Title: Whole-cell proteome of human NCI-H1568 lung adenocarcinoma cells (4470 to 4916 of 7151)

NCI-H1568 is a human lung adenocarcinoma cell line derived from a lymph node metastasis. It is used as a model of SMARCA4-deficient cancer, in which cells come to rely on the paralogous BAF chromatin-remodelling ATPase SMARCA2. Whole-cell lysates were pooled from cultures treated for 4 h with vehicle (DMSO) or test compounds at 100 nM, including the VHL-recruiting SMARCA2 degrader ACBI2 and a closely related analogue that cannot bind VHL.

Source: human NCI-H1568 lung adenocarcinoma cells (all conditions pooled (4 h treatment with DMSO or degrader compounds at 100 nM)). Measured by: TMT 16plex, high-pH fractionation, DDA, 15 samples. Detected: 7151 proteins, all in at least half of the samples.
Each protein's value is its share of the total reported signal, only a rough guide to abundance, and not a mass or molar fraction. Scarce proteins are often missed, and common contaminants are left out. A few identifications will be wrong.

Gene,Protein,Abundance (ppm)
H7C417,CRAL-TRIO domain-containing protein,41
PFKFB2,"6-phosphofructo-2-kinase/fructose-2,6-bisphosphatase 2",41
HEXIM1,Protein HEXIM1,41
PPP1R12C,Protein phosphatase 1 regulatory subunit 12C,41
DNASE2,Deoxyribonuclease-2-alpha,41
FAM133B,Protein FAM133B,41
KLC3,Kinesin light chain 3,41
TTC5,Tetratricopeptide repeat protein 5,41
MED22,Mediator of RNA polymerase II transcription subunit 22,41
FRMD8,FERM domain-containing protein 8,41
RCCD1,RCC1 domain-containing protein 1,41
ANAPC16,Anaphase-promoting complex subunit 16,41
TIPIN,TIMELESS-interacting protein,41
TMX4,Thioredoxin-related transmembrane protein 4,41
POU2F1/POU2F3,"POU domain, class 2, transcription factor 1",41
SPATS2,Spermatogenesis-associated serine-rich protein 2,41
MSMO1,Methylsterol monooxygenase 1,41
GSTCD,Glutathione S-transferase C-terminal domain-containing protein,41
BRD8,Bromodomain-containing protein 8,41
NDUFC2/NDUFC2-KCTD14,NADH dehydrogenase [ubiquinone] 1 subunit C2,41
CNPY3,Protein canopy homolog 3,41
SPCS3,Signal peptidase complex subunit 3,41
DDA1,DET1- and DDB1-associated protein 1,41
CPTP,Ceramide-1-phosphate transfer protein,41
GLRX5,"Glutaredoxin-related protein 5, mitochondrial",41
ASRGL1,Isoaspartyl peptidase/L-asparaginase,41
OARD1,ADP-ribose glycohydrolase OARD1,41
MAGEA6,Melanoma-associated antigen 6,41
MOSPD2,Motile sperm domain-containing protein 2,41
YJU2,Splicing factor YJU2,41
LDLRAP1,Low density lipoprotein receptor adapter protein 1,41
RBFOX2/RBFOX1,RNA binding protein fox-1 homolog 2,41
SLC9A6,Sodium/hydrogen exchanger,41
RALGPS2,Ras-specific guanine nucleotide-releasing factor RalGPS2,41
DDB2,DNA damage-binding protein 2,41
MRPL4,Large ribosomal subunit protein uL4m,41
TMEM70,"Transmembrane protein 70, mitochondrial",41
MLLT1,Protein ENL,41
OVCA2,Esterase OVCA2,41
ODC1,Ornithine decarboxylase,41
RTN1,Reticulon-1,41
CST3,Cystatin-C,41
HDAC3,Histone deacetylase 3,41
SNRPF,Small nuclear ribonucleoprotein F,41
CCM2,Cerebral cavernous malformations 2 protein,41
GALNS,N-acetylgalactosamine-6-sulfatase,40
RASA2,Ras GTPase-activating protein 2,40
TRAPPC1,Trafficking protein particle complex subunit 1,40
DNPH1,5-hydroxymethyl-dUMP N-hydrolase,40
CHCHD6,MICOS complex subunit MIC25,40
PTMS,Parathymosin,40
GNG12,Guanine nucleotide-binding protein G(I)/G(S)/G(O) subunit gamma-12,40
MPC2,Mitochondrial pyruvate carrier 2,40
CEP78,Centrosomal protein of 78 kDa,40
ARID3B,AT-rich interactive domain-containing protein 3B,40
TEAD1,Transcriptional enhancer factor TEF-1,40
HDHD3,Haloacid dehalogenase-like hydrolase domain-containing protein 3,40
DEPDC7,DEP domain-containing protein 7,40
MRPL40,Large ribosomal subunit protein mL40,40
H1-2,Histone H1.2,40
MPG,DNA-3-methyladenine glycosylase,40
KIF1C,Kinesin-like protein KIF1C,40
TMCC1,Transmembrane and coiled-coil domains protein 1,40
ZDHHC20,Palmitoyltransferase ZDHHC20,40
WASL,Actin nucleation-promoting factor WASL,40
CCDC43,Coiled-coil domain-containing protein 43,40
PTPRA,Receptor-type tyrosine-protein phosphatase alpha,40
GINM1,Glycoprotein integral membrane protein 1,40
NR2F2/NR2F1,COUP transcription factor 2,40
RIOX1,Ribosomal oxygenase 1,40
TOLLIP,Toll-interacting protein,40
DPYSL5,Dihydropyrimidinase-related protein 5,40
SLC25A19,Mitochondrial thiamine pyrophosphate carrier,40
SNX13,Sorting nexin-13,40
INPP5A,Inositol polyphosphate-5-phosphatase A,40
CTAG1A,Cancer/testis antigen 1,40
SORBS1,Sorbin and SH3 domain-containing protein 1,40
SLC6A14,Sodium- and chloride-dependent neutral and basic amino acid transporter B(0+),40
IFT122,Intraflagellar transport protein 122 homolog,40
TSR2,Pre-rRNA-processing protein TSR2 homolog,40
PKP4,Plakophilin-4,40
COX19,Cytochrome c oxidase assembly protein COX19,40
PRR12,Proline-rich protein 12,40
SPC24,Kinetochore protein Spc24,40
KCTD12,BTB/POZ domain-containing protein KCTD12,40
ZDHHC13,Palmitoyltransferase ZDHHC13,40
ENO3,Beta-enolase,40
ZNF687,Zinc finger protein 687,40
CDK5RAP2,CDK5 regulatory subunit-associated protein 2,40
GADD45GIP1,Large ribosomal subunit protein mL64,40
NEU1,Sialidase-1,40
TMEM97,Sigma intracellular receptor 2,40
TPBG,Trophoblast glycoprotein,40
HECW2,E3 ubiquitin-protein ligase HECW2,40
FSTL1,Follistatin-related protein 1,40
GTSE1,G2 and S phase-expressed protein 1,40
IFRD2,Interferon-related developmental regulator 2,40
INO80,Chromatin-remodeling ATPase INO80,40
MED4,Mediator of RNA polymerase II transcription subunit 4,40
SLC25A30,Kidney mitochondrial carrier protein 1,40
METTL16,RNA N(6)-adenosine-methyltransferase METTL16,40
TYW1/TYW1B,S-adenosyl-L-methionine-dependent tRNA 4-demethylwyosine synthase TYW1,40
AP1S2,AP-1 complex subunit sigma-2,40
FIBP,Acidic fibroblast growth factor intracellular-binding protein,40
MCRS1,Microspherule protein 1,40
REEP4,Receptor expression-enhancing protein 4,40
PIP4K2B,Phosphatidylinositol 5-phosphate 4-kinase type-2 beta,40
ABT1,Activator of basal transcription 1,40
YEATS2,YEATS domain-containing protein 2,40
PRKCA,Protein kinase C alpha type,39
SNRNP27,U4/U6.U5 small nuclear ribonucleoprotein 27 kDa protein,39
DENND5B,DENN domain-containing protein 5B,39
PXMP4,Peroxisomal membrane protein 4,39
ARMC9,LisH domain-containing protein ARMC9,39
ZNF384,Zinc finger protein 384,39
CCDC91,Coiled-coil domain-containing protein 91,39
CTDSPL2,CTD small phosphatase-like protein 2,39
UBL5,Ubiquitin-like protein 5,39
GGA2,ADP-ribosylation factor-binding protein GGA2,39
HDHD2,Haloacid dehalogenase-like hydrolase domain-containing protein 2,39
GHDC,GH3 domain-containing protein,39
GPR89B/GPR89A,Golgi pH regulator B,39
C19orf47,Uncharacterized protein C19orf47,39
TRA2A,Transformer-2 protein homolog alpha,39
NUDT16,U8 snoRNA-decapping enzyme,39
BBS4,BBSome complex member BBS4,39
EI24,Etoposide-induced protein 2.4 homolog,39
KDM1B,Lysine-specific histone demethylase 2,39
THAP12,52 kDa repressor of the inhibitor of the protein kinase,39
IDNK,Probable gluconokinase,39
SDSL,Serine dehydratase-like,39
SRPK2,SRSF protein kinase 2,39
RRM2B,Ribonucleoside-diphosphate reductase subunit M2 B,39
GPX1,Glutathione peroxidase 1,39
DRAP1,Dr1-associated corepressor,39
RPL22L1,Ribosomal protein eL22-like,39
NAGA,Alpha-N-acetylgalactosaminidase,39
SMARCAL1,SWI/SNF-related matrix-associated actin-dependent regulator of chromatin subfamily A-like protein 1,39
QPCTL,Glutaminyl-peptide cyclotransferase-like protein,39
TUT1,Speckle targeted PIP5K1A-regulated poly(A) polymerase,39
HEATR6,HEAT repeat-containing protein 6,38
ZNG1B/ZNG1A/ZNG1F/…,Zinc-regulated GTPase metalloprotein activator 1B,38
ARID4B,AT-rich interactive domain-containing protein 4B,38
ARHGEF4,Rho guanine nucleotide exchange factor 4,38
TAB3,TGF-beta-activated kinase 1 and MAP3K7-binding protein 3,38
POP4,Ribonuclease P protein subunit p29,38
MTX2,Metaxin-2,38
UBAP1,Ubiquitin-associated protein 1,38
WIPF2,WAS/WASL-interacting protein family member 2,38
RSRC2,Arginine/serine-rich coiled-coil protein 2,38
AGTRAP,Type-1 angiotensin II receptor-associated protein,38
CPSF4,Cleavage and polyadenylation specificity factor subunit 4,38
BRMS1L,Breast cancer metastasis-suppressor 1-like protein,38
LLGL1,Lethal(2) giant larvae protein homolog 1,38
CMIP,C-Maf-inducing protein,38
SFXN2,Sideroflexin-2,38
ZC3HC1,Zinc finger C3HC-type protein 1,38
EMC4,ER membrane protein complex subunit 4,38
WDR83,WD repeat domain-containing protein 83,38
DPH6,Diphthine--ammonia ligase,38
TUBB2A/TUBB2B,Tubulin beta-2A chain,38
BAZ2B,Bromodomain adjacent to zinc finger domain protein 2B,38
KDSR,3-ketodihydrosphingosine reductase,38
GRB7,Growth factor receptor-bound protein 7,38
CIAO2A,Cytosolic iron-sulfur assembly component 2A,38
SP1,Transcription factor Sp1,38
LGALS1,Galectin-1,38
RAB3IP,Rab-3A-interacting protein,38
AKR1C3/AKR1C1/AKR1C2/…,Aldo-keto reductase family 1 member C3,38
NCOA3,Nuclear receptor coactivator 3,38
MRPL41,Large ribosomal subunit protein mL41,38
GLTP,Glycolipid transfer protein,38
SQSTM1,Sequestosome-1,38
SLC38A2,Sodium-coupled neutral amino acid symporter 2,38
PCNT,Pericentrin,38
UBE2D3,Ubiquitin-conjugating enzyme E2 D3,38
NFATC2IP,NFATC2-interacting protein,38
GINS4,DNA replication complex GINS protein SLD5,38
RB1CC1,RB1-inducible coiled-coil protein 1,38
SLC20A1,Sodium-dependent phosphate transporter 1,38
RNPC3,RNA-binding region-containing protein 3,38
BOLA1,BolA-like protein 1,38
SP3,Transcription factor Sp3,38
RLIG1,RNA ligase 1,38
WDR91,WD repeat-containing protein 91,38
BRD1,Bromodomain-containing protein 1,38
POMP,Proteasome maturation protein,38
ATP11B,Phospholipid-transporting ATPase IF,38
CDC25C,M-phase inducer phosphatase 3,38
MAPRE2,Microtubule-associated protein RP/EB family member 2,38
BIRC5,Baculoviral IAP repeat-containing protein 5,38
DDX11/DDX11L8/DDX12P,ATP-dependent DNA helicase DDX11,38
HECTD3,E3 ubiquitin-protein ligase HECTD3,38
CHPF2,Chondroitin sulfate glucuronyltransferase,37
ATP6V1D,V-type proton ATPase subunit D,37
ECD,Protein ecdysoneless homolog,37
EYA3,Protein phosphatase EYA3,37
DSN1,Kinetochore-associated protein DSN1 homolog,37
SMAD2,Mothers against decapentaplegic homolog 2,37
SLC19A1,Reduced folate transporter,37
PHRF1,PHD and RING finger domain-containing protein 1,37
SLC39A7,Zinc transporter SLC39A7,37
MRPL50,Large ribosomal subunit protein mL50,37
CLEC16A,Protein CLEC16A,37
RSRC1,Serine/Arginine-related protein 53,37
BUB1,Mitotic checkpoint serine/threonine-protein kinase BUB1,37
HAUS4,HAUS augmin-like complex subunit 4,37
SCLY,Selenocysteine lyase,37
FASTKD5,"FAST kinase domain-containing protein 5, mitochondrial",37
NUFIP1,FMR1-interacting protein NUFIP1,37
GNB4,Guanine nucleotide-binding protein subunit beta-4,37
RAPGEF6,Rap guanine nucleotide exchange factor 6,37
P4HTM,Transmembrane prolyl 4-hydroxylase,37
VKORC1L1,Vitamin K epoxide reductase complex subunit 1-like protein 1,37
NUDT15,Nucleotide triphosphate diphosphatase NUDT15,37
RLF,Zinc finger protein Rlf,37
ELP6,Elongator complex protein 6,37
WDSUB1,"WD repeat, SAM and U-box domain-containing protein 1",37
RAB43,Ras-related protein Rab-43,37
DCTN6,Dynactin subunit 6,37
PAPOLG,Poly(A) polymerase gamma,37
CLDN4,Claudin-4,37
WDR45B,WD repeat domain phosphoinositide-interacting protein 3,37
SLC1A4,Neutral amino acid transporter A,37
LOXL2,Lysyl oxidase homolog 2,37
PDZD11,PDZ domain-containing protein 11,37
CLEC3B,Tetranectin,37
SYNRG,Synergin gamma,37
SUMF1,Formylglycine-generating enzyme,37
OXA1L,Mitochondrial inner membrane protein OXA1L,37
FHIP1B,FHF complex subunit HOOK-interacting protein 1B,37
CIR1,Corepressor interacting with RBPJ 1,37
BRAF,Serine/threonine-protein kinase B-raf,37
PTDSS2,Phosphatidylserine synthase 2,37
MGAT1,"Alpha-1,3-mannosyl-glycoprotein 2-beta-N-acetylglucosaminyltransferase",37
SAMHD1,Deoxynucleoside triphosphate triphosphohydrolase SAMHD1,37
SLC25A36,Solute carrier family 25 member 36,37
GUF1,"Translation factor GUF1, mitochondrial",37
KBTBD4,Kelch repeat and BTB domain-containing protein 4,37
ATP7B,Copper-transporting ATPase 2,37
UNK,RING finger protein unkempt homolog,37
DAD1,Dolichyl-diphosphooligosaccharide--protein glycosyltransferase subunit DAD1,37
GPN1,GPN-loop GTPase 1,37
PAN2,PAN2-PAN3 deadenylation complex catalytic subunit PAN2,37
CCS,Copper chaperone for superoxide dismutase,37
ZNF280C,Zinc finger protein 280C,37
PICK1,PRKCA-binding protein,37
NUDT4B/NUDT11/NUDT10,Diphosphoinositol polyphosphate phosphohydrolase NUDT4B,36
TLR3,Toll-like receptor 3,36
TIMP3,Metalloproteinase inhibitor 3,36
KNL1,Outer kinetochore KNL1 complex subunit KNL1,36
ARPC1A,Actin-related protein 2/3 complex subunit 1A,36
GLUL,Glutamine synthetase,36
KLC4,Kinesin light chain 4,36
FAM20B,Glycosaminoglycan xylosylkinase,36
CDK5,Cyclin-dependent kinase 5,36
CAMSAP1,Calmodulin-regulated spectrin-associated protein 1,36
NOTCH1,Neurogenic locus notch homolog protein 1,36
LYSMD2,LysM and putative peptidoglycan-binding domain-containing protein 2,36
CDCA5,Sororin,36
HTRA2,"Serine protease HTRA2, mitochondrial",36
LRP5,Low-density lipoprotein receptor-related protein 5,36
SEZ6L2,Seizure 6-like protein 2,36
CRABP2,Cellular retinoic acid-binding protein 2,36
TTC38,Tetratricopeptide repeat protein 38,36
ALG6,"Dolichyl pyrophosphate Man9GlcNAc2 alpha-1,3-glucosyltransferase",36
CDCA8,Borealin,36
TAPBP,Tapasin,36
GEMIN2,Gem-associated protein 2,36
AP5B1,AP-5 complex subunit beta-1,36
GRN,Progranulin,36
SCAPER,S phase cyclin A-associated protein in the endoplasmic reticulum,36
CETN3,Centrin-3,36
TBC1D8B,TBC1 domain family member 8B,36
AMFR,E3 ubiquitin-protein ligase AMFR,36
RWDD4,RWD domain-containing protein 4,36
ANKRD52,Serine/threonine-protein phosphatase 6 regulatory ankyrin repeat subunit C,36
ZFTRAF1,Zinc finger TRAF-type-containing protein 1,36
LRCH4,Leucine-rich repeat and calponin homology domain-containing protein 4,36
POLRMT,"DNA-directed RNA polymerase, mitochondrial",36
LDAH,Lipid droplet-associated hydrolase,36
SSH2,Protein phosphatase Slingshot homolog 2,36
PSMB8,Proteasome subunit beta type-8,36
FBXO9,F-box only protein 9,36
MIF4GD,MIF4G domain-containing protein,36
PNPO,Pyridoxine-5'-phosphate oxidase,36
TRPS1,Zinc finger transcription factor Trps1,36
DENND2B,DENN domain-containing protein 2B,36
WDR47,WD repeat-containing protein 47,36
YIPF3,Protein YIPF3,36
ASPSCR1,Tether containing UBX domain for GLUT4,36
RPS29,Small ribosomal subunit protein uS14,36
ACSF3,"Malonate--CoA ligase ACSF3, mitochondrial",36
SOX9,Transcription factor SOX-9,36
TMEM201,Transmembrane protein 201,36
INSR,Insulin receptor,35
ALDH5A1,"Succinate-semialdehyde dehydrogenase, mitochondrial",35
CENPV,Centromere protein V,35
NDUFB4,NADH dehydrogenase [ubiquinone] 1 beta subcomplex subunit 4,35
TIGD1,Tigger transposable element-derived protein 1,35
MMGT1,ER membrane protein complex subunit 5,35
TNFRSF12A,Tumor necrosis factor receptor superfamily member 12A,35
CDCA2,Cell division cycle-associated protein 2,35
TRMT61A,tRNA (adenine(58)-N(1))-methyltransferase catalytic subunit TRMT61A,35
PBRM1,Protein polybromo-1,35
MELTF,Melanotransferrin,35
GMEB1,Glucocorticoid modulatory element-binding protein 1,35
MRPS2,Small ribosomal subunit protein uS2m,35
LSM14B,Protein LSM14 homolog B,35
IRAK4,Interleukin-1 receptor-associated kinase 4,35
BDH1,"D-beta-hydroxybutyrate dehydrogenase, mitochondrial",35
CCDC90B,"Coiled-coil domain-containing protein 90B, mitochondrial",35
CAAP1,Caspase activity and apoptosis inhibitor 1,35
SCD5,Stearoyl-CoA desaturase 5,35
NOA1,Nitric oxide-associated protein 1,35
CAMLG,Guided entry of tail-anchored proteins factor CAMLG,35
RHBDF1,Inactive rhomboid protein 1,35
ENDOU,Uridylate-specific endoribonuclease,35
EMSY,BRCA2-interacting transcriptional repressor EMSY,35
STX6,Syntaxin-6,35
RIOK2,Serine/threonine-protein kinase RIO2,35
METTL25,Probable methyltransferase-like protein 25,35
GEMIN8,Gem-associated protein 8,35
SDHAF2,"Succinate dehydrogenase assembly factor 2, mitochondrial",35
PUS3,tRNA pseudouridine(38/39) synthase,35
FBXO6,F-box only protein 6,35
ALKBH5,RNA demethylase ALKBH5,35
TIMM17A,Mitochondrial import inner membrane translocase subunit Tim17-A,35
FHL3,Four and a half LIM domains protein 3,35
FAM25G/FAM25C/FAM25A,Protein FAM25G,35
ADCY3,Adenylate cyclase type 3,35
POLE2,DNA polymerase epsilon subunit 2,35
MED28,Mediator of RNA polymerase II transcription subunit 28,35
PSMG3,Proteasome assembly chaperone 3,35
RBMX2,"RNA-binding motif protein, X-linked 2",35
MTA3,Metastasis-associated protein MTA3,35
NDUFAB1,"Acyl carrier protein, mitochondrial",35
NDUFA2,NADH dehydrogenase [ubiquinone] 1 alpha subcomplex subunit 2,35
SLC35F6,Solute carrier family 35 member F6,35
GABPB1,GA-binding protein subunit beta-1,35
PLEKHF2,Pleckstrin homology domain-containing family F member 2,34
MGRN1,E3 ubiquitin-protein ligase MGRN1,34
NSD3,Histone-lysine N-methyltransferase NSD3,34
MCL1,Induced myeloid leukemia cell differentiation protein Mcl-1,34
GRAMD2A,GRAM domain-containing protein 2A,34
L3MBTL2,Lethal(3)malignant brain tumor-like protein 2,34
PDK1,"[Pyruvate dehydrogenase (acetyl-transferring)] kinase isozyme 1, mitochondrial",34
MSL1,Male-specific lethal 1 homolog,34
GALNT1,Polypeptide N-acetylgalactosaminyltransferase 1,34
DNAJC16,DnaJ homolog subfamily C member 16,34
VASN,Vasorin,34
DHRS11,Dehydrogenase/reductase SDR family member 11,34
TTF1,Transcription termination factor 1,34
ZNF706,Zinc finger protein 706,34
DCTN5,Dynactin subunit 5,34
TRAF4,TNF receptor-associated factor 4,34
PHLDA3,Pleckstrin homology-like domain family A member 3,34
TMEM230,Transmembrane protein 230,34
GTF2H3,General transcription factor IIH subunit 3,34
COMMD10,COMM domain-containing protein 10,34
VTI1B,Vesicle transport through interaction with t-SNAREs homolog 1B,34
TMCO3,Transmembrane and coiled-coil domain-containing protein 3,34
TEP1,Telomerase protein component 1,34
ANKRD10,Ankyrin repeat domain-containing protein 10,34
GALK2,N-acetylgalactosamine kinase,34
NFIC,Nuclear factor 1 C-type,34
SLC35E1,Solute carrier family 35 member E1,34
FCSK,L-fucose kinase,34
SREK1IP1,Protein SREK1IP1,34
NDUFS4,"NADH dehydrogenase [ubiquinone] iron-sulfur protein 4, mitochondrial",34
SLC9A1,Sodium/hydrogen exchanger 1,34
MED30,Mediator of RNA polymerase II transcription subunit 30,34
MBD1,Methyl-CpG-binding domain protein 1,34
PRMT7,Protein arginine N-methyltransferase 7,34
FTL,Ferritin light chain,34
ARMC10,Armadillo repeat-containing protein 10,34
LAMTOR1,Ragulator complex protein LAMTOR1,34
ZC3H3,Zinc finger CCCH domain-containing protein 3,34
OFD1,Centriole and centriolar satellite protein OFD1,34
SFXN4,Sideroflexin-4,34
HDDC3,"Guanosine-3',5'-bis(diphosphate) 3'-pyrophosphohydrolase MESH1",34
SPC25,Kinetochore protein Spc25,34
TFDP1,Transcription factor Dp-1,34
PSG9/PSG6,Pregnancy-specific beta-1-glycoprotein 9,34
ARL8A,ADP-ribosylation factor-like protein 8A,34
GATB,"Glutamyl-tRNA(Gln) amidotransferase subunit B, mitochondrial",34
FAM234A,Protein FAM234A,34
PAN3,PAN2-PAN3 deadenylation complex subunit PAN3,34
CYFIP2,Cytoplasmic FMR1-interacting protein 2,34
MRPS30,Large ribosomal subunit protein mL65,34
FRA10AC1,Protein FRA10AC1,34
SSH1,Protein phosphatase Slingshot homolog 1,34
BID,BH3-interacting domain death agonist,34
USP33,Ubiquitin carboxyl-terminal hydrolase 33,34
CHMP4A,Charged multivesicular body protein 4a,34
C8orf82,UPF0598 protein C8orf82,34
AIDA,"Axin interactor, dorsalization-associated protein",34
CASP10,Caspase-10,34
ERCC5,DNA excision repair protein ERCC-5,34
ALS2CL,ALS2 C-terminal-like protein,34
INPP1,Inositol polyphosphate 1-phosphatase,34
RBBP9,Serine hydrolase RBBP9,33
KLHL12,Kelch-like protein 12,33
LSM7,U6 snRNA-associated Sm-like protein LSm7,33
TARBP2,RISC-loading complex subunit TARBP2,33
LPCAT4,Lysophospholipid acyltransferase LPCAT4,33
DENND10/DENND10P1,DENN domain-containing protein 10,33
RSL24D1,Probable ribosome biogenesis protein RLP24,33
USP1,Ubiquitin carboxyl-terminal hydrolase 1,33
ARL2BP,ADP-ribosylation factor-like protein 2-binding protein,33
FIS1,Mitochondrial fission 1 protein,33
FSAF1,40S small subunit processome assembly factor 1,33
ENTPD6,Ectonucleoside triphosphate diphosphohydrolase 6,33
GLA,Alpha-galactosidase A,33
ANGPTL4,Angiopoietin-related protein 4,33
HLCS,Biotin--protein ligase,33
RHOD,Rho-related GTP-binding protein RhoD,33
SPATA31H1,SPATA31 subfamily H member 1,33
HMG20B,SWI/SNF-related matrix-associated actin-dependent regulator of chromatin subfamily E member 1-related,33
RRN3,RNA polymerase I-specific transcription initiation factor RRN3,33
NEBL,Nebulette,33
TMEM11,"Transmembrane protein 11, mitochondrial",33
VAMP2,Vesicle-associated membrane protein 2,33
CDC34,Ubiquitin-conjugating enzyme E2 R1,33
COMMD9,COMM domain-containing protein 9,33
TRIT1,tRNA dimethylallyltransferase,33
DSCC1,Sister chromatid cohesion protein DCC1,33
TDP2,Tyrosyl-DNA phosphodiesterase 2,33
TMEM40,Transmembrane protein 40,33
YTHDF1,YTH domain-containing family protein 1,33
PASK,PAS domain-containing serine/threonine-protein kinase,33
NKAP,NF-kappa-B-activating protein,33
VRK3,Serine/threonine-protein kinase VRK3,33
PSG1,Pregnancy-specific beta-1-glycoprotein 1,33
RBM33,RNA-binding protein 33,33
ZBTB21,Zinc finger and BTB domain-containing protein 21,33
FOXK2,Forkhead box protein K2,33
GLCCI1,Glucocorticoid-induced transcript 1 protein,33
PIK3R2,Phosphatidylinositol 3-kinase regulatory subunit beta,33
FAM118B,Protein FAM118B,33
MRPL34,Large ribosomal subunit protein bL34m,33
HSPB8,Heat shock protein beta-8,33
PUDP,Pseudouridine-5'-phosphatase,33
NSMCE1,Non-structural maintenance of chromosomes element 1 homolog,33
CCDC134,Coiled-coil domain-containing protein 134,33
TRAPPC2L,Trafficking protein particle complex subunit 2-like protein,33
PSEN1,Presenilin-1,33